== Zymomonas mobilis ZMO0276 (OstA family protein) ==

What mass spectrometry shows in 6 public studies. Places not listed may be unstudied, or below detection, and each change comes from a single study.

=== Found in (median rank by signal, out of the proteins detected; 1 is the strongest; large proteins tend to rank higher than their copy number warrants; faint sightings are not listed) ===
cultured cells: no. 860 of 1500 (6 studies, 700 to 1100)

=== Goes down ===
cellobiose-adapted growth vs glucose growth [extracellular fraction (culture supernatant) of Zymomonas mobilis ZM4 expressing Caulobacter crescentus glycosyl hydrolase GH3]: 3.6x (n=3)
sucrose-adapted growth vs glucose growth [extracellular fraction (culture supernatant) of Zymomonas mobilis ZM4 expressing Caulobacter crescentus glycosyl hydrolase GH3]: 2x (n=3)